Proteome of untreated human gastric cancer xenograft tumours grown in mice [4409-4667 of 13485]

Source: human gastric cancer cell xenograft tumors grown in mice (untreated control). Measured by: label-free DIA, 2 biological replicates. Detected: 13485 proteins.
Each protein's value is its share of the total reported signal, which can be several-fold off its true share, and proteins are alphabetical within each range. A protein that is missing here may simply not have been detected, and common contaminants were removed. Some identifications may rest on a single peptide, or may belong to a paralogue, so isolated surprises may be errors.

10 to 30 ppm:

| Gene | Name | Matched species |
| --- | --- | --- |
| AARSD1 | Alanyl-tRNA editing protein Aarsd1 | Homo sapiens |
| ACP2 | Lysosomal acid phosphatase | Homo sapiens |
| ACTR5 | Actin-related protein 5 | Homo sapiens |
| AFG2B | ATPase family gene 2 protein homolog B | Homo sapiens |
| AHDC1 | Transcription factor Gibbin | Homo sapiens |
| Ak2 | Adenylate kinase 2, mitochondrial | Mus musculus |
| AKAP13 | A-kinase anchor protein 13 | Homo sapiens |
| AKR1C3 | Aldo-keto reductase family 1 member C3 | Homo sapiens |
| Alad | Delta-aminolevulinic acid dehydratase | Mus musculus |
| Aldh1a1 | Aldehyde dehydrogenase 1A1 | Mus musculus |
| ALG8 | Dolichyl pyrophosphate Glc1Man9GlcNAc2 alpha-1,3-glucosyltransferase | Homo sapiens |
| ANKLE2 | Ankyrin repeat and LEM domain-containing protein 2 | Homo sapiens |
| Apobec2 | C->U-editing enzyme APOBEC-2 | Mus musculus |
| Arhgap25 | Rho GTPase-activating protein 25 | Mus musculus |
| Arl6ip5 | PRA1 family protein 3 | Mus musculus |
| ARL6IP6 | ADP-ribosylation factor-like protein 6-interacting protein 6 | Homo sapiens |
| ARMC10 | Armadillo repeat-containing protein 10 | Homo sapiens |
| ARMCX3 | Armadillo repeat-containing X-linked protein 3 | Homo sapiens |
| ATAD2 | ATPase family AAA domain-containing protein 2 | Homo sapiens |
| Atg2a | Autophagy-related protein 2 homolog A | Mus musculus |
| ATP13A3 | Polyamine-transporting ATPase 13A3 | Homo sapiens |
| Atp5mg | ATP synthase F(0) complex subunit g, mitochondrial | Mus musculus |
| Atp5pf | ATP synthase peripheral stalk subunit F6, mitochondrial | Mus musculus |
| ATP6V0A1 | V-type proton ATPase 116 kDa subunit a 1 | Homo sapiens |
| AZI2 | 5-azacytidine-induced protein 2 | Homo sapiens |
| BABAM2 | BRISC and BRCA1-A complex member 2 | Homo sapiens |
| Bag1 | BAG family molecular chaperone regulator 1 | Mus musculus |
| BAG4 | BAG family molecular chaperone regulator 4 | Homo sapiens |
| BANP | Protein BANP | Homo sapiens |
| BTN3A3 | Butyrophilin subfamily 3 member A3 | Homo sapiens |
| CASP4 | Caspase-4 | Homo sapiens |
| CASP6 | Caspase-6 | Homo sapiens |
| Cav1 | Caveolin-1 | Mus musculus |
| Cblb | E3 ubiquitin-protein ligase CBL-B | Mus musculus |
| CCDC134 | Coiled-coil domain-containing protein 134 | Homo sapiens |
| CCDC18 | Coiled-coil domain-containing protein 18 | Homo sapiens |
| Ccl8 | C-C motif chemokine 8 | Mus musculus |
| Cd36 | Platelet glycoprotein 4 | Mus musculus |
| CDC16 | Cell division cycle protein 16 homolog | Homo sapiens |
| Cdc27 | Cell division cycle protein 27 homolog | Mus musculus |
| CDC40 | Pre-mRNA-processing factor 17 | Homo sapiens |
| CDC42EP4 | Cdc42 effector protein 4 | Homo sapiens |
| CENPQ | Centromere protein Q | Homo sapiens |
| CENPV | Centromere protein V | Homo sapiens |
| CEP131 | Centrosomal protein of 131 kDa | Homo sapiens |
| CHD1 | Chromodomain-helicase-DNA-binding protein 1 | Homo sapiens |
| CLIP2 | CAP-Gly domain-containing linker protein 2 | Homo sapiens |
| CMC1 | COX assembly mitochondrial protein homolog | Homo sapiens |
| Coa3 | Cytochrome c oxidase assembly factor 3 homolog, mitochondrial | Mus musculus |
| COL4A2 | Collagen alpha-2(IV) chain | Homo sapiens |
| COMMD10 | COMM domain-containing protein 10 | Homo sapiens |
| CUL4A | Cullin-4A | Homo sapiens |
| Cyc1 | Cytochrome c1, heme protein, mitochondrial | Mus musculus |
| DCAF13 | DDB1- and CUL4-associated factor 13 | Homo sapiens |
| DCAF5 | DDB1- and CUL4-associated factor 5 | Homo sapiens |
| DCUN1D5 | DCN1-like protein 5 | Homo sapiens |
| Dld | Dihydrolipoyl dehydrogenase, mitochondrial | Mus musculus |
| DNAAF10 | Dynein axonemal assembly factor 10 | Homo sapiens |
| DNAJA3 | DnaJ homolog subfamily A member 3, mitochondrial | Homo sapiens |
| DNLZ | DNL-type zinc finger protein | Homo sapiens |
| DNMBP | Dynamin-binding protein | Homo sapiens |
| Dock2 | Dedicator of cytokinesis protein 2 | Mus musculus |
| DYNLT3 | Dynein light chain Tctex-type 3 | Homo sapiens |
| Echdc2 | Enoyl-CoA hydratase domain-containing protein 2, mitochondrial | Mus musculus |
| Eea1 | Early endosome antigen 1 | Mus musculus |
| Egfr | Epidermal growth factor receptor | Mus musculus |
| EML2 | Echinoderm microtubule-associated protein-like 2 | Homo sapiens |
| EPM2AIP1 | EPM2A-interacting protein 1 | Homo sapiens |
| EPN1 | Epsin-1 | Homo sapiens |
| Eppk1 | Epiplakin | Mus musculus |
| ERCC6L | DNA excision repair protein ERCC-6-like | Homo sapiens |
| Ermp1 | Endoplasmic reticulum metallopeptidase 1 | Mus musculus |
| EVI5 | Ecotropic viral integration site 5 protein homolog | Homo sapiens |
| FAM20B | Glycosaminoglycan xylosylkinase | Homo sapiens |
| FAM83G | Protein FAM83G | Homo sapiens |
| Fcgrt | IgG receptor FcRn large subunit p51 | Mus musculus |
| FDX1 | Adrenodoxin, mitochondrial | Homo sapiens |
| Fhod1 | FH1/FH2 domain-containing protein 1 | Mus musculus |
| Fmnl1 | Formin-like protein 1 | Mus musculus |
| GALC | Galactocerebrosidase | Homo sapiens |
| GALNT2 | Polypeptide N-acetylgalactosaminyltransferase 2 | Homo sapiens |
| GATAD2B | Transcriptional repressor p66-beta | Homo sapiens |
| GINS4 | DNA replication complex GINS protein SLD5 | Homo sapiens |
| Glul | Glutamine synthetase | Mus musculus |
| GNAQ | Guanine nucleotide-binding protein G(q) subunit alpha | Homo sapiens |
| Gnpda1 | Glucosamine-6-phosphate deaminase 1 | Mus musculus |
| GOLM2 | Protein GOLM2 | Homo sapiens |
| GPAM | Glycerol-3-phosphate acyltransferase 1, mitochondrial | Homo sapiens |
| Gsto1 | Glutathione S-transferase omega-1 | Mus musculus |
| Gusb | Beta-glucuronidase | Mus musculus |
| H2-Q10 | H-2 class I histocompatibility antigen, Q10 alpha chain | Mus musculus |
| HAX1 | HCLS1-associated protein X-1 | Homo sapiens |
| HELZ | Probable helicase with zinc finger domain | Homo sapiens |
| Hgfac | Hepatocyte growth factor activator serine protease | Mus musculus |
| Hmgb3 | High mobility group protein B3 | Mus musculus |
| Hp | Haptoglobin | Mus musculus |
| HPF1 | Histone PARylation factor 1 | Homo sapiens |
| Hscb | Iron-sulfur cluster co-chaperone protein HscB | Mus musculus |
| HSDL1 | Inactive hydroxysteroid dehydrogenase-like protein 1 | Homo sapiens |
| HSDL2 | Hydroxysteroid dehydrogenase-like protein 2 | Homo sapiens |
| HSP90AB4P | Putative heat shock protein HSP 90-beta 4 | Homo sapiens |
| Hspa4 | Heat shock 70 kDa protein 4 | Mus musculus |
| Ide | Insulin-degrading enzyme | Mus musculus |
| Ifi202 | Interferon-activable protein 202 | Mus musculus |
| IFIT2 | Interferon-induced protein with tetratricopeptide repeats 2 | Homo sapiens |
| IGF1 | Insulin-like growth factor 1 | Homo sapiens |
| Igkv12-41 | Immunoglobulin kappa chain variable 12-41 | Mus musculus |
| Impa1 | Inositol monophosphatase 1 | Mus musculus |
| INTS11 | Integrator complex subunit 11 | Homo sapiens |
| ITPRIP | Inositol 1,4,5-trisphosphate receptor-interacting protein | Homo sapiens |
| JMJD1C | Probable JmjC domain-containing histone demethylation protein 2C | Homo sapiens |
| KANK1 | KN motif and ankyrin repeat domain-containing protein 1 | Homo sapiens |
| KDM6A | Lysine-specific demethylase 6A | Homo sapiens |
| KIF13A | Kinesin-like protein KIF13A | Homo sapiens |
| KIF13B | Kinesin-like protein KIF13B | Homo sapiens |
| KIF23 | Kinesin-like protein KIF23 | Homo sapiens |
| KLF3 | Krueppel-like factor 3 | Homo sapiens |
| LARP7 | La-related protein 7 | Homo sapiens |
| LCLAT1 | Lysocardiolipin acyltransferase 1 | Homo sapiens |
| LHPP | Phospholysine phosphohistidine inorganic pyrophosphate phosphatase | Homo sapiens |
| Lpxn | Leupaxin | Mus musculus |
| LSG1 | Large subunit GTPase 1 homolog | Homo sapiens |
| LUC7L | Putative RNA-binding protein Luc7-like 1 | Homo sapiens |
| LZTFL1 | Leucine zipper transcription factor-like protein 1 | Homo sapiens |
| MECP2 | Methyl-CpG-binding protein 2 | Homo sapiens |
| MICAL1 | [F-actin]-monooxygenase MICAL1 | Homo sapiens |
| MMTAG2 | Multiple myeloma tumor-associated protein 2 | Homo sapiens |
| MRPL18 | Large ribosomal subunit protein uL18m | Homo sapiens |
| MRPL23 | Large ribosomal subunit protein uL23m | Homo sapiens |
| MRPL24 | Large ribosomal subunit protein uL24m | Homo sapiens |
| MRPL3 | Large ribosomal subunit protein uL3m | Homo sapiens |
| MRPL46 | Large ribosomal subunit protein mL46 | Homo sapiens |
| MRPL53 | Large ribosomal subunit protein mL53 | Homo sapiens |
| MRPL54 | Large ribosomal subunit protein mL54 | Homo sapiens |
| MRPL55 | Large ribosomal subunit protein mL55 | Homo sapiens |
| Mrps23 | Small ribosomal subunit protein mS23 | Mus musculus |
| MRPS25 | Small ribosomal subunit protein mS25 | Homo sapiens |
| MT-ND5 | NADH-ubiquinone oxidoreductase chain 5 | Homo sapiens |
| MTA3 | Metastasis-associated protein MTA3 | Homo sapiens |
| MTHFS | 5-formyltetrahydrofolate cyclo-ligase | Homo sapiens |
| MTO1 | 5-taurinomethyluridine-[tRNA] synthase subunit MTO1, mitochondrial | Homo sapiens |
| MTX1 | Metaxin-1 | Homo sapiens |
| Myh14 | Myosin-14 | Mus musculus |
| NCOA2 | Nuclear receptor coactivator 2 | Homo sapiens |
| NDUFA11 | NADH dehydrogenase [ubiquinone] 1 alpha subcomplex subunit 11 | Homo sapiens |
| NDUFAF3 | NADH dehydrogenase [ubiquinone] 1 alpha subcomplex assembly factor 3 | Homo sapiens |
| NECTIN2 | Nectin-2 | Homo sapiens |
| NEK7 | Serine/threonine-protein kinase Nek7 | Homo sapiens |
| NFRKB | Nuclear factor related to kappa-B-binding protein | Homo sapiens |
| Nisch | Nischarin | Mus musculus |
| Nit1 | Deaminated glutathione amidase | Mus musculus |
| NME7 | Nucleoside diphosphate kinase homolog 7 | Homo sapiens |
| NOB1 | RNA-binding protein NOB1 | Homo sapiens |
| NOSIP | Nitric oxide synthase-interacting protein | Homo sapiens |
| NUP188 | Nucleoporin NUP188 | Homo sapiens |
| OBSL1 | Obscurin-like protein 1 | Homo sapiens |
| OSBPL11 | Oxysterol-binding protein-related protein 11 | Homo sapiens |
| P01636 | Ig kappa chain V-V region MOPC 149 | Mus musculus |
| P01644 | Ig kappa chain V-V region HP R16.7 | Mus musculus |
| PAK1IP1 | p21-activated protein kinase-interacting protein 1 | Homo sapiens |
| PDCL3 | Phosducin-like protein 3 | Homo sapiens |
| Pdhb | Pyruvate dehydrogenase E1 component subunit beta, mitochondrial | Mus musculus |
| Pgm1 | Phosphoglucomutase-1 | Mus musculus |
| PGPEP1 | Pyroglutamyl-peptidase 1 | Homo sapiens |
| PHF2 | Lysine-specific demethylase PHF2 | Homo sapiens |
| PIGA | Phosphatidylinositol N-acetylglucosaminyltransferase subunit A | Homo sapiens |
| PIK3C2A | Phosphatidylinositol 4-phosphate 3-kinase C2 domain-containing subunit alpha | Homo sapiens |
| Pip4k2c | Phosphatidylinositol 5-phosphate 4-kinase type-2 gamma | Mus musculus |
| PKP3 | Plakophilin-3 | Homo sapiens |
| Plcg2 | 1-phosphatidylinositol 4,5-bisphosphate phosphodiesterase gamma-2 | Mus musculus |
| Plvap | Plasmalemma vesicle-associated protein | Mus musculus |
| PODXL | Podocalyxin | Homo sapiens |
| POLDIP3 | Polymerase delta-interacting protein 3 | Homo sapiens |
| POP1 | Ribonucleases P/MRP protein subunit POP1 | Homo sapiens |
| PPP1R21 | Protein phosphatase 1 regulatory subunit 21 | Homo sapiens |
| Ppp1r7 | Protein phosphatase 1 regulatory subunit 7 | Mus musculus |
| PPP1R8 | Nuclear inhibitor of protein phosphatase 1 | Homo sapiens |
| PPP4R4 | Serine/threonine-protein phosphatase 4 regulatory subunit 4 | Homo sapiens |
| PRKRIP1 | PRKR-interacting protein 1 | Homo sapiens |
| PRNP | Major prion protein | Homo sapiens |
| Prpf19 | Pre-mRNA-processing factor 19 | Mus musculus |
| PTCD3 | Small ribosomal subunit protein mS39 | Homo sapiens |
| PYCR2 | Pyrroline-5-carboxylate reductase 2 | Homo sapiens |
| Pygb | Glycogen phosphorylase, brain form | Mus musculus |
| PYM1 | Partner of Y14 and mago | Homo sapiens |
| Rab5a | Ras-related protein Rab-5A | Mus musculus |
| RABEP2 | Rab GTPase-binding effector protein 2 | Homo sapiens |
| RABL6 | Rab-like protein 6 | Homo sapiens |
| RAP1GAP2 | Rap1 GTPase-activating protein 2 | Homo sapiens |
| RBM27 | RNA-binding protein 27 | Homo sapiens |
| RBM42 | RNA-binding protein 42 | Homo sapiens |
| RCC1L | RCC1-like G exchanging factor-like protein | Homo sapiens |
| REPS1 | RalBP1-associated Eps domain-containing protein 1 | Homo sapiens |
| REXO1 | RNA exonuclease 1 homolog | Homo sapiens |
| RGP1 | RAB6A-GEF complex partner protein 2 | Homo sapiens |
| RHOT2 | Mitochondrial Rho GTPase 2 | Homo sapiens |
| RIOX1 | Ribosomal oxygenase 1 | Homo sapiens |
| RIOX2 | Ribosomal oxygenase 2 | Homo sapiens |
| RNASEH2B | Ribonuclease H2 subunit B | Homo sapiens |
| Rp2 | Protein XRP2 | Mus musculus |
| RPE | Ribulose-phosphate 3-epimerase | Homo sapiens |
| RPRD1A | Regulation of nuclear pre-mRNA domain-containing protein 1A | Homo sapiens |
| RRM2B | Ribonucleoside-diphosphate reductase subunit M2 B | Homo sapiens |
| Scamp2 | Secretory carrier-associated membrane protein 2 | Mus musculus |
| SCARB2 | Lysosome membrane protein 2 | Homo sapiens |
| SCLY | Selenocysteine lyase | Homo sapiens |
| Sdhc | Succinate dehydrogenase cytochrome b560 subunit, mitochondrial | Mus musculus |
| SDSL | Serine dehydratase-like | Homo sapiens |
| SEC23B | Protein transport protein Sec23B | Homo sapiens |
| SEMA7A | Semaphorin-7A | Homo sapiens |
| SENP6 | Sentrin-specific protease 6 | Homo sapiens |
| Serpina6 | Corticosteroid-binding globulin | Mus musculus |
| SETD3 | Actin-histidine N-methyltransferase | Homo sapiens |
| SFXN4 | Sideroflexin-4 | Homo sapiens |
| SH3BGRL3 | SH3 domain-binding glutamic acid-rich-like protein 3 | Homo sapiens |
| Sh3glb2 | Endophilin-B2 | Mus musculus |
| SIK2 | Serine/threonine-protein kinase SIK2 | Homo sapiens |
| Slc25a11 | Mitochondrial 2-oxoglutarate/malate carrier protein | Mus musculus |
| SLC25A20 | Mitochondrial carnitine/acylcarnitine carrier protein | Homo sapiens |
| SLC30A7 | Zinc transporter 7 | Homo sapiens |
| SLC67A1 | Solute carrier family 67 member A1 | Homo sapiens |
| SOS1 | Son of sevenless homolog 1 | Homo sapiens |
| Sp100 | Nuclear autoantigen Sp-100 | Mus musculus |
| SPAG1 | Sperm-associated antigen 1 | Homo sapiens |
| Srm | Spermidine synthase | Mus musculus |
| Stat6 | Signal transducer and transcription activator 6 | Mus musculus |
| STK38 | Serine/threonine-protein kinase 38 | Homo sapiens |
| SUN2 | SUN domain-containing protein 2 | Homo sapiens |
| TAB1 | TGF-beta-activated kinase 1 and MAP3K7-binding protein 1 | Homo sapiens |
| TCEAL3 | Transcription elongation factor A protein-like 3 | Homo sapiens |
| TFCP2 | Alpha-globin transcription factor CP2 | Homo sapiens |
| THOC1 | THO complex subunit 1 | Homo sapiens |
| TMEM126A | Transmembrane protein 126A | Homo sapiens |
| TMEM245 | Transmembrane protein 245 | Homo sapiens |
| TPRKB | EKC/KEOPS complex subunit TPRKB | Homo sapiens |
| TSFM | Elongation factor Ts, mitochondrial | Homo sapiens |
| TTC19 | Tetratricopeptide repeat protein 19, mitochondrial | Homo sapiens |
| TUBGCP2 | Gamma-tubulin complex component 2 | Homo sapiens |
| Tufm | Elongation factor Tu, mitochondrial | Mus musculus |
| UBQLN4 | Ubiquilin-4 | Homo sapiens |
| UNK | RING finger protein unkempt homolog | Homo sapiens |
| USF3 | Basic helix-loop-helix domain-containing protein USF3 | Homo sapiens |
| USP33 | Ubiquitin carboxyl-terminal hydrolase 33 | Homo sapiens |
| USP8 | Ubiquitin carboxyl-terminal hydrolase 8 | Homo sapiens |
| UTP14A | U3 small nucleolar RNA-associated protein 14 homolog A | Homo sapiens |
| Vav1 | Proto-oncogene vav | Mus musculus |
| VPS36 | Vacuolar protein-sorting-associated protein 36 | Homo sapiens |
| VTI1A | Vesicle transport through interaction with t-SNAREs homolog 1A | Homo sapiens |
| WDR33 | pre-mRNA 3' end processing protein WDR33 | Homo sapiens |
| WRNIP1 | ATPase WRNIP1 | Homo sapiens |
| XPC | DNA repair protein complementing XP-C cells | Homo sapiens |
| XRN1 | 5'-3' exoribonuclease 1 | Homo sapiens |
| YIPF4 | Protein YIPF4 | Homo sapiens |
| YTHDC1 | YTH domain-containing protein 1 | Homo sapiens |
| ZC3H11A | Zinc finger CCCH domain-containing protein 11A | Homo sapiens |
| ZFP91 | E3 ubiquitin-protein ligase ZFP91 | Homo sapiens |
| ZMIZ1 | Zinc finger MIZ domain-containing protein 1 | Homo sapiens |
| ZNF281 | Zinc finger protein 281 | Homo sapiens |
| ZNF598 | E3 ubiquitin-protein ligase ZNF598 | Homo sapiens |